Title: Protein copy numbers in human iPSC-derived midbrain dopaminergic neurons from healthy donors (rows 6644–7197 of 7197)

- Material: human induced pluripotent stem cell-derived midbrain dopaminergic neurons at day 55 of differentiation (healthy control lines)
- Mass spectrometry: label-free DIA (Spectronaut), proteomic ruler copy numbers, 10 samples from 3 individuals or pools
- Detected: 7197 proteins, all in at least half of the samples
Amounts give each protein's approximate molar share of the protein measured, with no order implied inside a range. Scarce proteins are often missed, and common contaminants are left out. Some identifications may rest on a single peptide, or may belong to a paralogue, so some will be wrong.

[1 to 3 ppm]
- ADAMTS2 [O95450]
- ADAMTSL1 [Q8N6G6]
- ADGRA1 [Q86SQ6]
- ADGRB3 [O60242]
- AKAP1 [Q92667]
- ARHGEF40 [Q8TER5]
- ATAD2B [Q9ULI0]
- ATP8A2 [Q9NTI2]
- ATXN1 [P54253]
- BACH1 [O14867]
- BCOR [Q6W2J9]
- BRF1 [Q92994]
- C16orf86 [Q6ZW13]
- CCNT2 [O60583]
- CDH13 [P55290]
- CDYL [Q9Y232]
- CEP76 [Q8TAP6]
- CHD1 [O14646]
- CTTNBP2 [Q8WZ74]
- DAPK1 [P53355]
- DGCR2 [P98153]
- DGCR8 [Q8WYQ5]
- DMXL1 [Q9Y485]
- DOCK11 [Q5JSL3]
- EPC2 [Q52LR7]
- ERBIN [Q96RT1]
- ERCC3 [P19447]
- EVI5 [O60447]
- FBLN2 [P98095]
- FBXO38 [Q6PIJ6]
- FMN2 [Q9NZ56]
- FN1 [P02751]
- GIGYF1 [O75420]
- HAUS3 [Q68CZ6]
- HAUS5 [O94927]
- HECA [Q9UBI9]
- HECTD1 [Q9ULT8]
- HEXD [Q8WVB3]
- HOMER2 [Q9NSB8]
- INPP5B [P32019]
- JMJD1C [Q15652]
- KAT14 [Q9H8E8]
- KDM2A [Q9Y2K7]
- KRIT1 [O00522]
- LAMA1 [P25391]
- MED14 [O60244]
- MYO1E [Q12965]
- NYAP1 [Q6ZVC0]
- OSBPL10 [Q9BXB5]
- OTUD1 [Q5VV17]
- PALD1 [Q9ULE6]
- PDE5A [O76074]
- PIAS1 [O75925]
- PIKFYVE [Q9Y2I7]
- PLXNC1 [O60486]
- POLR1A [O95602]
- POMT2 [Q9UKY4]
- POT1 [Q9NUX5]
- PPP1R9A [Q9ULJ8]
- PREX1 [Q8TCU6]
- PRMT9 [Q6P2P2]
- RAD54L2 [Q9Y4B4]
- SCAF11 [Q99590]
- SEMA6A [Q9H2E6]
- SENP7 [Q9BQF6]
- SGSM1 [Q2NKQ1]
- SH3BP1 [Q9Y3L3]
- SLITRK3 [O94933]
- SLITRK5 [O94991]
- SMG5 [Q9UPR3]
- SNX19 [Q92543]
- STXBP5 [Q5T5C0]
- SYNE2 [Q8WXH0]
- SYT6 [Q5T7P8]
- TAP2 [Q03519]
- TGM2 [P21980]
- TMEM175 [Q9BSA9]
- TPX2 [Q9ULW0]
- TRAK1 [Q9UPV9]
- TRPM4 [Q8TD43]
- TTI2 [Q6NXR4]
- USP38 [Q8NB14]
- USP40 [Q9NVE5]
- WDR19 [Q8NEZ3]
- WDR35 [Q9P2L0]
- WRAP53 [Q9BUR4]
- ZEB1 [P37275]
- ZEB2 [O60315]
- ZFYVE16 [Q7Z3T8]
- ZNF532 [Q9HCE3]
- ZNF724 [A8MTY0]

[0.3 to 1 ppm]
- ABCA2 [Q9BZC7]
- ABCB1 [P08183]
- ABCC1 [P33527]
- ABCC4 [O15439]
- ABCD4 [O14678]
- ABLIM3 [O94929]
- ADAMTS15 [Q8TE58]
- ADAMTS3 [O15072]
- ADCK1 [Q86TW2]
- ADCY2 [Q08462]
- ADCY9 [O60503]
- AGAP2 [Q99490]
- AGO4 [Q9HCK5]
- AHNAK2 [Q8IVF2]
- AJM1 [C9J069]
- AKAP13 [Q12802]
- AMOT [Q4VCS5]
- AMOTL2 [Q9Y2J4]
- ANAPC1 [Q9H1A4]
- ANKHD1 [Q8IWZ3]
- AP4B1 [Q9Y6B7]
- AP4E1 [Q9UPM8]
- AP5B1 [Q2VPB7]
- APC [P25054]
- ARAP1 [Q96P48]
- ARHGAP18 [Q8N392]
- ARHGEF10 [O15013]
- ARHGEF10L [Q9HCE6]
- ARID4B [Q4LE39]
- ARNT [P27540]
- ASTN1 [O14525]
- ATG2A [Q2TAZ0]
- ATG4C [Q96DT6]
- ATM [Q13315]
- ATP11A [P98196]
- BAIAP3 [O94812]
- BAZ2B [Q9UIF8]
- BCL9 [O00512]
- BCL9L [Q86UU0]
- BCORL1 [Q5H9F3]
- BICRA [Q9NZM4]
- BIRC6 [Q9NR09]
- BLTP3A [Q6BDS2]
- BLTP3B [A0JNW5]
- BOD1L1 [Q8NFC6]
- BPTF [Q12830]
- BRPF1 [P55201]
- C7orf25 [Q9BPX7]
- CACNA1E [Q15878]
- CACNA1H [O95180]
- CADPS2 [Q86UW7]
- CAPN7 [Q9Y6W3]
- CASC3 [O15234]
- CASD1 [Q96PB1]
- CASKIN2 [Q8WXE0]
- CCDC186 [Q7Z3E2]
- CCDC80 [Q76M96]
- CD109 [Q6YHK3]
- CDAN1 [Q8IWY9]
- CDK12 [Q9NYV4]
- CDK13 [Q14004]
- CELSR1 [Q9NYQ6]
- CEP104 [O60308]
- CEP131 [Q9UPN4]
- CEP135 [Q66GS9]
- CEP250 [Q9BV73]
- CHAF1B [Q13112]
- CHD1L [Q86WJ1]
- CHD6 [Q8TD26]
- CHGA [P10645]
- CHGB [P05060]
- CIC [Q96RK0]
- CILP2 [Q8IUL8]
- CIT [O14578]
- CNKSR2 [Q8WXI2]
- CNTN4 [Q8IWV2]
- CNTROB [Q8N137]
- COL2A1 [P02458]
- COL4A6 [Q14031]
- COL5A2 [P05997]
- COP1 [Q8NHY2]
- CPT1A [P50416]
- CRIM1 [Q9NZV1]
- CRTC2 [Q53ET0]
- CSPG5 [O95196]
- CWF19L2 [Q2TBE0]
- DDHD1 [Q8NEL9]
- DENND2B [P78524]
- DENND4C [Q5VZ89]
- DENND5B [Q6ZUT9]
- DEPDC5 [O75140]
- DGKK [Q5KSL6]
- DIAPH2 [O60879]
- DISP2 [A7MBM2]
- DNAAF2 [Q9NVR5]
- DOCK10 [Q96BY6]
- DOCK3 [Q8IZD9]
- DOP1B [Q9Y3R5]
- DPP8 [Q6V1X1]
- DROSHA [Q9NRR4]
- DTX1 [Q86Y01]
- DUS4L [O95620]
- DYNC2H1 [Q8NCM8]
- DYNC2I1 [Q8WVS4]
- ECD [O95905]
- EDEM3 [Q9BZQ6]
- EFS [O43281]
- EMILIN1 [Q9Y6C2]
- EML3 [Q32P44]
- EOGT [Q5NDL2]
- EP300 [Q09472]
- EP400 [Q96L91]
- EPB41L4A [Q9HCS5]
- EPC1 [Q9H2F5]
- EPPK1 [P58107]
- ESF1 [Q9H501]
- FAM193A [P78312]
- FAM193B [Q96PV7]
- FASTKD1 [Q53R41]
- FAT3 [Q8TDW7]
- FBXO11 [Q86XK2]
- FEM1B [Q9UK73]
- FHOD3 [Q2V2M9]
- FNDC3B [Q53EP0]
- FNIP2 [Q9P278]
- FREM1 [Q5H8C1]
- FRYL [O94915]
- GABRG2 [P18507]
- GARRE1 [O15063]
- GCC2 [Q8IWJ2]
- GOLGA4 [Q13439]
- GPATCH1 [Q9BRR8]
- GREB1 [Q4ZG55]
- GRID2 [O43424]
- GRM3 [Q14832]
- HAUS6 [Q7Z4H7]
- HAUS7 [Q99871]
- HEATR3 [Q7Z4Q2]
- HEATR5A [Q86XA9]
- HECW1 [Q76N89]
- HECW2 [Q9P2P5]
- HELZ [P42694]
- HERC1 [Q15751]
- HMGCR [P04035]
- HSPG2 [P98160]
- IFRD1 [O00458]
- IGDCC4 [Q8TDY8]
- IGSF1 [Q8N6C5]
- INSR [P06213]
- INTS1 [Q8N201]
- IPO8 [O15397]
- IQGAP3 [Q86VI3]
- IQSEC2 [Q5JU85]
- IQSEC3 [Q9UPP2]
- IRS2 [Q9Y4H2]
- ITPR3 [Q14573]
- ITSN2 [Q9NZM3]
- JAK1 [P23458]
- KAT6A [Q92794]
- KCNMA1 [Q12791]
- KDM5A [P29375]
- KDM6A [O15550]
- KIAA1671 [Q9BY89]
- KIF13A [Q9H1H9]
- KIF20A [O95235]
- KIF23 [Q02241]
- KIF26A [Q9ULI4]
- KIF3C [O14782]
- KMT2B [Q9UMN6]
- KNDC1 [Q76NI1]
- LAMA5 [O15230]
- LATS1 [O95835]
- LCORL [Q8N3X6]
- LIN54 [Q6MZP7]
- LMTK2 [Q8IWU2]
- LMTK3 [Q96Q04]
- LRIG1 [Q96JA1]
- LRRC1 [Q9BTT6]
- LTBP1 [Q14766]
- LTBP4 [Q8N2S1]
- LUZP1 [Q86V48]
- LZTR1 [Q8N653]
- LZTS3 [O60299]
- MAGI3 [Q5TCQ9]
- MAP3K10 [Q02779]
- MAP3K4 [Q9Y6R4]
- MARF1 [Q9Y4F3]
- MBTPS1 [Q14703]
- MED12 [Q93074]
- MEGF10 [Q96KG7]
- MEGF8 [Q7Z7M0]
- MIB2 [Q96AX9]
- MIDEAS [Q6PJG2]
- MMRN1 [Q13201]
- MROH1 [Q8NDA8]
- MTF2 [Q9Y483]
- MTTP [P55157]
- MYCBP2 [O75592]
- MYH3 [P11055]
- MYH6 [P13533]
- MYO16 [Q9Y6X6]
- MYO1D [O94832]
- MYO9A [B2RTY4]
- MYO9B [Q13459]
- NAV2 [Q8IVL1]
- NAV3 [Q8IVL0]
- NCKAP5L [Q9HCH0]
- NCOA1 [Q15788]
- NCOA2 [Q15596]
- NCOA3 [Q9Y6Q9]
- NCOA6 [Q14686]
- NCOA7 [Q8NI08]
- NCOR1 [O75376]
- NCOR2 [Q9Y618]
- NDST1 [P52848]
- NEDD4 [P46934]
- NEDD9 [Q14511]
- NEK1 [Q96PY6]
- NEURL4 [Q96JN8]
- NFRKB [Q6P4R8]
- NFX1 [Q12986]
- NHS [Q6T4R5]
- NID1 [P14543]
- NIN [Q8N4C6]
- NOTCH1 [P46531]
- NOTCH2 [Q04721]
- NRDE2 [Q9H7Z3]
- NYNRIN [Q9P2P1]
- OGDHL [Q9ULD0]
- OPLAH [O14841]
- OTUD4 [Q01804]
- P3H3 [Q8IVL6]
- PALM3 [A6NDB9]
- PARD3 [Q8TEW0]
- PASK [Q96RG2]
- PAXIP1 [Q6ZW49]
- PCDH19 [Q8TAB3]
- PCDHGC4 [Q9Y5F7]
- PCF11 [O94913]
- PCLO [Q9Y6V0]
- PDGFRB [P09619]
- PDZRN3 [Q9UPQ7]
- PHF12 [Q96QT6]
- PHF3 [Q92576]
- PHKA1 [P46020]
- PIBF1 [Q8WXW3]
- PIGG [Q5H8A4]
- PIK3C2A [O00443]
- PIK3CA [P42336]
- PIK3CB [P42338]
- PIK3CD [O00329]
- PKP4 [Q99569]
- PLCH2 [O75038]
- PLEKHA7 [Q6IQ23]
- PLEKHG1 [Q9ULL1]
- PLEKHG2 [Q9H7P9]
- PNMA8B [Q9ULN7]
- POLR1B [Q9H9Y6]
- POLRMT [O00411]
- POM121C [A8CG34]
- PPP1R12B [O60237]
- PPP2R3A [Q06190]
- PRDM2 [Q13029]
- PRR12 [Q9ULL5]
- PRR14L [Q5THK1]
- PRRC2B [Q5JSZ5]
- PRUNE2 [Q8WUY3]
- PTCD1 [O75127]
- PTPDC1 [A2A3K4]
- PTPN13 [Q12923]
- PTPRG [P23470]
- PTPRJ [Q12913]
- PTPRM [P28827]
- PTPRN2 [Q92932]
- PUS3 [Q9BZE2]
- R3HCC1L [Q7Z5L2]
- RAB11FIP5 [Q9BXF6]
- RANBP17 [Q9H2T7]
- RASGRF2 [O14827]
- RBL2 [Q08999]
- RBM19 [Q9Y4C8]
- RC3H1 [Q5TC82]
- RC3H2 [Q9HBD1]
- RECQL5 [O94762]
- RFX7 [Q2KHR2]
- RICTOR [Q6R327]
- RIF1 [Q5UIP0]
- RIMS1 [Q86UR5]
- RNF10 [Q8N5U6]
- RNF169 [Q8NCN4]
- RPAP2 [Q8IXW5]
- RPGR [Q92834]
- RPS6KC1 [Q96S38]
- SACS [Q9NZJ4]
- SASH1 [O94885]
- SCUBE3 [Q8IX30]
- SDK1 [Q7Z5N4]
- SEMA4F [O95754]
- SETD1B [Q9UPS6]
- SETD2 [Q9BYW2]
- SHANK3 [Q9BYB0]
- SIPA1L2 [Q9P2F8]
- SIPA1L3 [O60292]
- SLC12A5 [Q9H2X9]
- SLC12A6 [Q9UHW9]
- SLC4A10 [Q6U841]
- SLC9A1 [P19634]
- SMARCA2 [P51531]
- SMARCAL1 [Q9NZC9]
- SMC5 [Q8IY18]
- SMC6 [Q96SB8]
- SMG1 [Q96Q15]
- SMG7 [Q92540]
- SNX13 [Q9Y5W8]
- SNX21 [Q969T3]
- SORL1 [Q92673]
- SOS2 [Q07890]
- SP1 [P08047]
- SPAG1 [Q07617]
- SPATA13 [Q96N96]
- SPECC1 [Q5M775]
- SPEN [Q96T58]
- SPG11 [Q96JI7]
- SPICE1 [Q8N0Z3]
- SRCAP [Q6ZRS2]
- STAT6 [P42226]
- STK10 [O94804]
- STK36 [Q9NRP7]
- STXBP4 [Q6ZWJ1]
- SUPT20H [Q8NEM7]
- SYNE1 [Q8NF91]
- TAF1 [P21675]
- TAF4 [O00268]
- TANGO6 [Q9C0B7]
- TAOK3 [Q9H2K8]
- TASOR [Q9UK61]
- TAX1BP1 [Q86VP1]
- TBC1D2B [Q9UPU7]
- TBC1D4 [O60343]
- TECPR2 [O15040]
- TENM1 [Q9UKZ4]
- TENM2 [Q9NT68]
- TEX2 [Q8IWB9]
- THAP12 [O43422]
- THAP4 [Q8WY91]
- TIAM1 [Q13009]
- TIMELESS [Q9UNS1]
- TJP2 [Q9UDY2]
- TMEM131 [Q92545]
- TMEM132E [Q6IEE7]
- TMF1 [P82094]
- TNRC6A [Q8NDV7]
- TNRC6B [Q9UPQ9]
- TNRC6C [Q9HCJ0]
- TNS1 [Q9HBL0]
- TP53BP2 [Q13625]
- TREX1 [Q9NSU2]
- TRIP11 [Q15643]
- TRPS1 [Q9UHF7]
- TTBK1 [Q5TCY1]
- TTC28 [Q96AY4]
- TTF1 [Q15361]
- TUBGCP5 [Q96RT8]
- TUBGCP6 [Q96RT7]
- TUT1 [Q9H6E5]
- TUT7 [Q5VYS8]
- UBE3B [Q7Z3V4]
- UBN2 [Q6ZU65]
- UBR2 [Q8IWV8]
- UBR3 [Q6ZT12]
- UIMC1 [Q96RL1]
- URB1 [O60287]
- USP25 [Q9UHP3]
- USP32 [Q8NFA0]
- USP33 [Q8TEY7]
- USP9Y [O00507]
- UTP20 [O75691]
- UTP25 [Q68CQ4]
- VPS41 [P49754]
- VWA5B2 [Q8N398]
- VWA8 [A3KMH1]
- WASHC2A [Q641Q2]
- WDFY3 [Q8IZQ1]
- WDHD1 [O75717]
- WDR17 [Q8IZU2]
- WDR76 [Q9H967]
- YEATS2 [Q9ULM3]
- YTHDC2 [Q9H6S0]
- ZBTB11 [O95625]
- ZBTB21 [Q9ULJ3]
- ZBTB4 [Q9P1Z0]
- ZBTB5 [O15062]
- ZC3H6 [P61129]
- ZDBF2 [Q9HCK1]
- ZDHHC14 [Q8IZN3]
- ZFHX3 [Q15911]
- ZFHX4 [Q86UP3]
- ZFP37 [Q9Y6Q3]
- ZFX [P17010]
- ZFYVE9 [O95405]
- ZNF174 [Q15697]
- ZNF281 [Q9Y2X9]
- ZNF292 [O60281]
- ZNF316 [A6NFI3]
- ZNF318 [Q5VUA4]
- ZNF423 [Q2M1K9]
- ZNF445 [P59923]
- ZNF451 [Q9Y4E5]
- ZNF521 [Q96K83]
- ZNF536 [O15090]
- ZNF592 [Q92610]
- ZNF608 [Q9ULD9]
- ZNF644 [Q9H582]
- ZNF652 [Q9Y2D9]
- ZNF708 [P17019]
- ZNF770 [Q6IQ21]
- ZNF8 [P17098]
- ZSWIM8 [A7E2V4]
- ZZEF1 [O43149]
- ZZZ3 [Q8IYH5]

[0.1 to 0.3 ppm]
- AMBRA1 [Q9C0C7]
- APC2 [O95996]
- ARHGEF17 [Q96PE2]
- ARMCX4 [Q5H9R4]
- BAZ1A [Q9NRL2]
- BLTP1 [Q2LD37]
- BLTP2 [Q14667]
- CABIN1 [Q9Y6J0]
- CACNA1B [Q00975]
- CHD9 [Q3L8U1]
- DOP1A [Q5JWR5]
- FAT1 [Q14517]
- FBN1 [P35555]
- FBN3 [Q75N90]
- KDM6B [O15054]
- KIAA0232 [Q92628]
- KMT2A [Q03164]
- LRP1B [Q9NZR2]
- LYST [Q99698]
- MDN1 [Q9NU22]
- MGA [Q8IWI9]
- NFAT5 [O94916]
- NOTCH3 [Q9UM47]
- NSD1 [Q96L73]
- PCNX3 [Q9H6A9]
- QSER1 [Q2KHR3]
- REPS2 [Q8NFH8]
- RNF213 [Q63HN8]
- SDCCAG8 [Q86SQ7]
- SZT2 [Q5T011]
- TASOR2 [Q5VWN6]
- THADA [Q6YHU6]
- TTN [Q8WZ42]
- USP34 [Q70CQ2]
- USP54 [Q70EL1]
- UTRN [P46939]
- VPS13D [Q5THJ4]
- ZFC3H1 [O60293]
- ZFYVE26 [Q68DK2]
- ZNF646 [O15015]

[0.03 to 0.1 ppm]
- KMT2D [O14686]
- LRP2 [P98164]
- MTUS2 [Q5JR59]